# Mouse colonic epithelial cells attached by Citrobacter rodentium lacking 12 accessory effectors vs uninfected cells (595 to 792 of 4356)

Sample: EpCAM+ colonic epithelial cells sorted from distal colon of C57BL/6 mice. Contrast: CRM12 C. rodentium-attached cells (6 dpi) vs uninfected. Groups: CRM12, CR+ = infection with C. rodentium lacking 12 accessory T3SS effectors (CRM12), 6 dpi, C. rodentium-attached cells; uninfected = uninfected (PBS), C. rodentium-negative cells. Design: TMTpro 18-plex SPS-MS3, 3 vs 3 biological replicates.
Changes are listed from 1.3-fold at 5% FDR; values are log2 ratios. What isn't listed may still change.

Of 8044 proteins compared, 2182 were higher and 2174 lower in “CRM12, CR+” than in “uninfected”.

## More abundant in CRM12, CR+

| gene name | accession | protein | matched species | log2 ratio |
| --- | --- | --- | --- | --- |
| escF | D2TKD9 | T3SS structural protein EscF | Citrobacter rodentium | +2.7 |
| lpdA | D2THC7 | Dihydrolipoyl dehydrogenase | Citrobacter rodentium | +2.7 |
| ROD_03821 | D2TK34 | Putative zinc-binding dehydrogenase | Citrobacter rodentium | +2.7 |
| rlmB | D2TN17 | 23S rRNA (guanosine-2'-O-)-methyltransferase RlmB | Citrobacter rodentium | +2.7 |
| zwf | D2TMU0 | Glucose-6-phosphate 1-dehydrogenase | Citrobacter rodentium | +2.6 |
| Clca4a | Q6Q473 | Calcium-activated chloride channel regulator 4A | Mus musculus | +2.6 |
| pflB | D2TS40 | Formate acetyltransferase | Citrobacter rodentium | +2.6 |
| speA | D2TTL8 | Biosynthetic arginine decarboxylase | Citrobacter rodentium | +2.6 |
| rpoA | D2TN92 | DNA-directed RNA polymerase subunit alpha | Citrobacter rodentium | +2.6 |
| fruA | D2TRJ5 | Fructose-specific PTS system EIIBC component | Citrobacter rodentium | +2.6 |
| talB | D2TGI4 | Transaldolase | Citrobacter rodentium | +2.6 |
| mipA | D2TUI1 | MltA-interacting protein | Citrobacter rodentium | +2.6 |
| rplL | D2TTH2 | 50S ribosomal protein L7/L12 | Citrobacter rodentium | +2.6 |
| oppA | D2TL73 | Oligopeptide ABC transporter, substrate-binding protein | Citrobacter rodentium | +2.6 |
| iclR | D2TSQ3 | Acetate operon repressor | Citrobacter rodentium | +2.6 |
| sfcA | D2TJA6 | NAD-dependent malic enzyme | Citrobacter rodentium | +2.6 |
| ileS | D2TGK1 | Isoleucine--tRNA ligase | Citrobacter rodentium | +2.6 |
| Cebpb | P28033 | CCAAT/enhancer-binding protein beta | Mus musculus | +2.6 |
| fusA | D2TMG0 | Elongation factor G | Citrobacter rodentium | +2.6 |
| ROD_p2261 | D2TVC8 | Putative exported protein | Citrobacter rodentium | +2.6 |
| hslU | D2TU53 | ATP-dependent protease ATPase subunit HslU | Citrobacter rodentium | +2.6 |
| ROD_35661 | D2TRL8 | Possible exported protein | Citrobacter rodentium | +2.6 |
| argR | D2TNF0 | Arginine repressor | Citrobacter rodentium | +2.6 |
| ppiA | D2TMC7 | Peptidyl-prolyl cis-trans isomerase | Citrobacter rodentium | +2.6 |
| rlmN | D2TTE4 | Dual-specificity RNA methyltransferase RlmN | Citrobacter rodentium | +2.6 |
| sucA | D2TPD0 | oxoglutarate dehydrogenase (succinyl-transferring) | Citrobacter rodentium | +2.6 |
| rplV | D2TMI8 | 50S ribosomal protein L22 | Citrobacter rodentium | +2.6 |
| dsbA | D2TUX9 | Thiol:disulfide interchange protein | Citrobacter rodentium | +2.6 |
| P4ha1 | Q60715 | Prolyl 4-hydroxylase subunit alpha-1 | Mus musculus | +2.6 |
| mdoG | D2TT55 | Glucans biosynthesis protein G | Citrobacter rodentium | +2.6 |
| ompA | D2TS87 | Outer membrane protein A | Citrobacter rodentium | +2.6 |
| tolR | D2TPE0 | Tol-Pal system protein TolR | Citrobacter rodentium | +2.6 |
| ilvN | D2THZ8 | acetolactate synthase | Citrobacter rodentium | +2.6 |
| rplM | D2TP54 | 50S ribosomal protein L13 | Citrobacter rodentium | +2.6 |
| ROD_08211 | D2TQD2 | Putative exported protein | Citrobacter rodentium | +2.6 |
| nuoE | D2TH24 | NADH-quinone oxidoreductase subunit E | Citrobacter rodentium | +2.6 |
| ROD_05481 | D2TLW7 | Putative short chain dehydrogenase | Citrobacter rodentium | +2.6 |
| sitB | D2TLC1 | Iron ABC transporter, ATP-binding protein | Citrobacter rodentium | +2.6 |
| fabB | D2THP7 | 3-oxoacyl-[acyl-carrier-protein] synthase I | Citrobacter rodentium | +2.6 |
| atpD | D2THA6 | ATP synthase subunit beta | Citrobacter rodentium | +2.6 |
| grpE | D2TUN7 | Protein GrpE | Citrobacter rodentium | +2.6 |
| nlpI | D2TQ11 | Lipoprotein NlpI | Citrobacter rodentium | +2.6 |
| ompR | D2TLN4 | Two-component response regulator | Citrobacter rodentium | +2.6 |
| rplS | D2TUN0 | 50S ribosomal protein L19 | Citrobacter rodentium | +2.6 |
| Slpi | P97430 | Antileukoproteinase | Mus musculus | +2.6 |
| ddlB | D2TGM9 | D-alanine--D-alanine ligase | Citrobacter rodentium | +2.6 |
| ROD_p2161 | D2TVA6 | DUF2726 domain-containing protein | Citrobacter rodentium | +2.6 |
| engD | D2TLY8 | Ribosome-binding ATPase YchF | Citrobacter rodentium | +2.6 |
| gltL | D2TNG9 | Glutamate/aspartate ABC transporter, ATP-binding protein | Citrobacter rodentium | +2.6 |
| fabG | D2TTS7 | 3-oxoacyl-[acyl-carrier-protein] reductase | Citrobacter rodentium | +2.6 |
| rplF | D2TN82 | 50S ribosomal protein L6 | Citrobacter rodentium | +2.6 |
| surA | D2TGF8 | Chaperone SurA | Citrobacter rodentium | +2.6 |
| ROD_05091 | D2TLT1 | Putative exported protein | Citrobacter rodentium | +2.5 |
| pgl | D2TPH1 | 6-phosphogluconolactonase | Citrobacter rodentium | +2.5 |
| rph | D2TIV8 | Ribonuclease PH | Citrobacter rodentium | +2.5 |
| ackA | D2TH35 | Acetate kinase | Citrobacter rodentium | +2.5 |
| hpt | D2THE2 | Hypoxanthine phosphoribosyltransferase | Citrobacter rodentium | +2.5 |
| yodA | D2TUE5 | Putative metal-binding protein | Citrobacter rodentium | +2.5 |
| mdh | D2TNF1 | Malate dehydrogenase | Citrobacter rodentium | +2.5 |
| carA | D2TGL9 | Carbamoyl-phosphate synthase small chain | Citrobacter rodentium | +2.5 |
| greA | D2TPA2 | Transcription elongation factor GreA | Citrobacter rodentium | +2.5 |
| leuA | D2TGD2 | 2-isopropylmalate synthase | Citrobacter rodentium | +2.5 |
| purH | D2TTF2 | Bifunctional purine biosynthesis protein PurH | Citrobacter rodentium | +2.5 |
| thiJ | D2TL11 | 4-methyl-5(B-hydroxyethyl)-thiazole monophosphate biosynthesis protein | Citrobacter rodentium | +2.5 |
| Slc51b | Q80WK2 | Organic solute transporter subunit beta | Mus musculus | +2.5 |
| cysJ | D2TKK0 | Sulfite reductase | Citrobacter rodentium | +2.5 |
| cysI | D2TKK1 | Sulfite reductase | Citrobacter rodentium | +2.5 |
| cesF | D2TKF0 | T3SS chaperone CesF | Citrobacter rodentium | +2.5 |
| ppc | D2TTJ4 | Phosphoenolpyruvate carboxylase | Citrobacter rodentium | +2.5 |
| glnA | D2TUX1 | Glutamine synthetase | Citrobacter rodentium | +2.5 |
| ROD_47691 | D2TQY9 | LysR-family transcriptional regulator | Citrobacter rodentium | +2.5 |
| thrS | D2TGT7 | Threonine--tRNA ligase | Citrobacter rodentium | +2.5 |
| asnB | D2TNI0 | Asparagine synthetase B [glutamine-hydrolyzing] | Citrobacter rodentium | +2.5 |
| sdhA | D2TPC8 | Succinate dehydrogenase flavoprotein subunit | Citrobacter rodentium | +2.5 |
| purM | D2TTC6 | Phosphoribosylformylglycinamidine cyclo-ligase | Citrobacter rodentium | +2.5 |
| ROD_24561 | D2TTE0 | Ancillary SecYEG translocon subunit | Citrobacter rodentium | +2.5 |
| Hmox1 | P14901 | Heme oxygenase 1 | Mus musculus | +2.5 |
| pldA | D2TV12 | Phospholipase A1 | Citrobacter rodentium | +2.5 |
| tpiA | D2TU66 | Triosephosphate isomerase | Citrobacter rodentium | +2.5 |
| lolA | D2TS23 | Outer-membrane lipoprotein carrier protein | Citrobacter rodentium | +2.5 |
| pmbA | D2TN70 | Putative modulator of DNA gyrase | Citrobacter rodentium | +2.5 |
| ROD_41031 | D2TI24 | Hemolysin | Citrobacter rodentium | +2.5 |
| glnH | D2TQC3 | Glutamine ABC transporter, substrate-binding protein | Citrobacter rodentium | +2.5 |
| ROD_15641 | D2TJB4 | Outer membrane porin protein | Citrobacter rodentium | +2.5 |
| menB | D2TH07 | 1,4-dihydroxy-2-naphthoyl-CoA synthase | Citrobacter rodentium | +2.5 |
| dps | D2TQC5 | DNA protection during starvation protein | Citrobacter rodentium | +2.5 |
| hflC | D2TN12 | Protein HflC | Citrobacter rodentium | +2.5 |
| regA | D2TIS0 | Transcriptional regulator of virulence RegA | Citrobacter rodentium | +2.5 |
| leuS | D2TNG7 | Leucine--tRNA ligase | Citrobacter rodentium | +2.5 |
| sdhB | D2TPC9 | Succinate dehydrogenase iron-sulfur subunit | Citrobacter rodentium | +2.5 |
| acrA | D2TLT9 | Acriflavin resistance protein A | Citrobacter rodentium | +2.5 |
| ligA | D2TSE9 | DNA ligase | Citrobacter rodentium | +2.5 |
| sucC | D2TPD2 | Succinate--CoA ligase | Citrobacter rodentium | +2.5 |
| gyrB | D2THW4 | DNA gyrase subunit B | Citrobacter rodentium | +2.5 |
| nuoC | D2TH25 | NADH-quinone oxidoreductase subunit C/D | Citrobacter rodentium | +2.5 |
| dapD | D2TI53 | 2,3,4,5-tetrahydropyridine-2,6-dicarboxylate N-succinyltransferase | Citrobacter rodentium | +2.5 |
| ROD_05441 | D2TLW3 | Protein QmcA | Citrobacter rodentium | +2.5 |
| slyD | D2TMF1 | Peptidyl-prolyl cis-trans isomerase | Citrobacter rodentium | +2.5 |
| rpsF | D2TN32 | 30S ribosomal protein S6 | Citrobacter rodentium | +2.5 |

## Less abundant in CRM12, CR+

| gene | protein id | protein | log2 ratio |
| --- | --- | --- | --- |
| Sh2b1 | Q91ZM2 | SH2B adapter protein 1 | -1.3 |
| Btf3l4 | Q9CQH7 | Transcription factor BTF3 homolog 4 | -1.3 |
| Nhlrc2 | Q8BZW8 | NHL repeat-containing protein 2 | -1.3 |
| Add1 | Q9QYC0 | Alpha-adducin | -1.3 |
| Sh3bp1 | P55194 | SH3 domain-binding protein 1 | -1.3 |
| Akr1b8 | P45377 | Aldose reductase-related protein 2 | -1.3 |
| Apeh | Q8R146 | Acylamino-acid-releasing enzyme | -1.3 |
| Casp6 | O08738 | Caspase-6 | -1.3 |
| Acy1 | Q99JW2 | Aminoacylase-1 | -1.3 |
| Pfkm | P47857 | ATP-dependent 6-phosphofructokinase, muscle type | -1.3 |
| Hnrnph2 | P70333 | Heterogeneous nuclear ribonucleoprotein H2 | -1.3 |
| Pgam1 | Q9DBJ1 | Phosphoglycerate mutase 1 | -1.3 |
| Sdsl | Q8R238 | Serine dehydratase-like | -1.3 |
| Mat2b | Q99LB6 | Methionine adenosyltransferase 2 subunit beta | -1.3 |
| Usp5 | P56399 | Ubiquitin carboxyl-terminal hydrolase 5 | -1.2 |
| Cotl1 | Q9CQI6 | Coactosin-like protein | -1.2 |
| Fis1 | Q9CQ92 | Mitochondrial fission 1 protein | -1.2 |
| Stard10 | Q9JMD3 | START domain-containing protein 10 | -1.2 |
| Cdc14a | Q6GQT0 | Dual specificity protein phosphatase CDC14A | -1.2 |
| Hmgb1 | P63158 | High mobility group protein B1 | -1.2 |
| Epb41l1 | Q9Z2H5 | Band 4.1-like protein 1 | -1.2 |
| Ahcy | P50247 | Adenosylhomocysteinase | -1.2 |
| Pten | O08586 | Phosphatidylinositol 3,4,5-trisphosphate 3-phosphatase and dual-specificity protein phosphatase PTEN | -1.2 |
| Carhsp1 | Q9CR86 | Calcium-regulated heat stable protein 1 | -1.2 |
| Tbcel | Q8C5W3 | Tubulin-specific chaperone cofactor E-like protein | -1.2 |
| Eif5a | P63242 | Eukaryotic translation initiation factor 5A-1 | -1.2 |
| Csk | P41241 | Tyrosine-protein kinase CSK | -1.2 |
| Acp1 | Q9D358 | Low molecular weight phosphotyrosine protein phosphatase | -1.2 |
| Sephs1 | Q8BH69 | Selenide, water dikinase 1 | -1.2 |
| Atl1 | Q8BH66 | Atlastin-1 | -1.2 |
| Tubal3 | Q3UX10 | Tubulin alpha chain-like 3 | -1.2 |
| Dhfr | P00375 | Dihydrofolate reductase | -1.2 |
| Asb13 | Q8VBX0 | Ankyrin repeat and SOCS box protein 13 | -1.2 |
| Mapk3 | Q63844 | Mitogen-activated protein kinase 3 | -1.2 |
| Slc25a34 | A2ADF7 | Solute carrier family 25 member 34 | -1.2 |
| Add3 | Q9QYB5 | Gamma-adducin | -1.2 |
| Vps33b | P59016 | Vacuolar protein sorting-associated protein 33B | -1.2 |
| Mgst3 | Q9CPU4 | Glutathione S-transferase 3, mitochondrial | -1.2 |
| Mdp1 | Q9D967 | Magnesium-dependent phosphatase 1 | -1.2 |
| Dnaja4 | Q9JMC3 | DnaJ homolog subfamily A member 4 | -1.2 |
| Pygb | Q8CI94 | Glycogen phosphorylase, brain form | -1.2 |
| Glo1 | Q9CPU0 | Lactoylglutathione lyase | -1.2 |
| Abr | Q5SSL4 | Active breakpoint cluster region-related protein | -1.2 |
| Gprin3 | Q8BWS5 | G protein-regulated inducer of neurite outgrowth 3 | -1.2 |
| Clic6 | Q8BHB9 | Chloride intracellular channel protein 6 | -1.2 |
| Hectd3 | Q3U487 | E3 ubiquitin-protein ligase HECTD3 | -1.2 |
| Aldob | Q91Y97 | Fructose-bisphosphate aldolase B | -1.2 |
| Mri1 | Q9CQT1 | Methylthioribose-1-phosphate isomerase | -1.2 |
| Shtn1 | Q8K2Q9 | Shootin-1 | -1.2 |
| Tradd | Q3U0V2 | Tumor necrosis factor receptor type 1-associated DEATH domain protein | -1.2 |
| Tkt | P40142 | Transketolase | -1.2 |
| Cbl | P22682 | E3 ubiquitin-protein ligase CBL | -1.2 |
| Ston1 | Q8CDJ8 | Stonin-1 | -1.2 |
| Ywhab | Q9CQV8 | 14-3-3 protein beta/alpha | -1.2 |
| Ppa1 | Q9D819 | Inorganic pyrophosphatase | -1.2 |
| Osbpl2 | Q8BX94 | Oxysterol-binding protein-related protein 2 | -1.2 |
| Coro1c | Q9WUM4 | Coronin-1C | -1.2 |
| Tfcp2l1 | Q3UNW5 | Transcription factor CP2-like protein 1 | -1.2 |
| Dcun1d1 | Q9QZ73 | DCN1-like protein 1 | -1.2 |
| Nme2 | Q01768 | Nucleoside diphosphate kinase B | -1.2 |
| Tpi1 | P17751 | Triosephosphate isomerase | -1.2 |
| Snx12 | O70493 | Sorting nexin-12 | -1.2 |
| Rbm47 | Q91WT8 | RNA-binding protein 47 | -1.2 |
| Tbc1d2 | B1AVH7 | TBC1 domain family member 2A | -1.2 |
| Prdx2 | Q61171 | Peroxiredoxin-2 | -1.2 |
| Gys1 | Q9Z1E4 | Glycogen [starch] synthase, muscle | -1.2 |
| Otub1 | Q7TQI3 | Ubiquitin thioesterase OTUB1 | -1.2 |
| Cpm | Q80V42 | Carboxypeptidase M | -1.2 |
| Fhip1b | Q3U2I3 | FHF complex subunit HOOK-interacting protein 1B | -1.2 |
| Taldo1 | Q93092 | Transaldolase | -1.2 |
| Dazap1 | Q9JII5 | DAZ-associated protein 1 | -1.2 |
| Ppp1r1b | Q60829 | Protein phosphatase 1 regulatory subunit 1B | -1.2 |
| Hmgcs2 | P54869 | Hydroxymethylglutaryl-CoA synthase, mitochondrial | -1.2 |
| Trpv3 | Q8K424 | Transient receptor potential cation channel subfamily V member 3 | -1.2 |
| Lgals3 | P16110 | Galectin-3 | -1.2 |
| Hspa4l | P48722 | Heat shock 70 kDa protein 4L | -1.2 |
| Traf3 | Q60803 | TNF receptor-associated factor 3 | -1.2 |
| Csad | Q9DBE0 | Cysteine sulfinic acid decarboxylase | -1.2 |
| Slk | O54988 | STE20-like serine/threonine-protein kinase | -1.2 |
| Pdlim1 | O70400 | PDZ and LIM domain protein 1 | -1.2 |
| Arhgap27 | A2AB59 | Rho GTPase-activating protein 27 | -1.2 |
| Cpped1 | Q8BFS6 | Serine/threonine-protein phosphatase CPPED1 | -1.2 |
| Txnrd1 | Q9JMH6 | Thioredoxin reductase 1, cytoplasmic | -1.2 |
| Pgm3 | Q9CYR6 | Phosphoacetylglucosamine mutase | -1.2 |
| Rnd3 | P61588 | Rho-related GTP-binding protein RhoE | -1.2 |
| Ywhaz | P63101 | 14-3-3 protein zeta/delta | -1.2 |
| Usp4 | P35123 | Ubiquitin carboxyl-terminal hydrolase 4 | -1.2 |
| Apba3 | O88888 | Amyloid-beta A4 precursor protein-binding family A member 3 | -1.2 |
| Nckap1 | P28660 | Nck-associated protein 1 | -1.2 |
| Zfyve1 | Q810J8 | Zinc finger FYVE domain-containing protein 1 | -1.2 |
| Eif4a2 | P10630 | Eukaryotic initiation factor 4A-II | -1.2 |
| Pls1 | Q3V0K9 | Plastin-1 | -1.2 |
| Samhd1 | Q60710 | Deoxynucleoside triphosphate triphosphohydrolase SAMHD1 | -1.2 |
| Ttc1 | Q91Z38 | Tetratricopeptide repeat protein 1 | -1.2 |
| Psmd9 | Q9CR00 | 26S proteasome non-ATPase regulatory subunit 9 | -1.2 |
| Rin1 | Q921Q7 | Ras and Rab interactor 1 | -1.2 |
| Capns1 | O88456 | Calpain small subunit 1 | -1.2 |
| Tns4 | Q8BZ33 | Tensin-4 | -1.2 |
| Cyp2s1 | Q9DBX6 | Cytochrome P450 2S1 | -1.2 |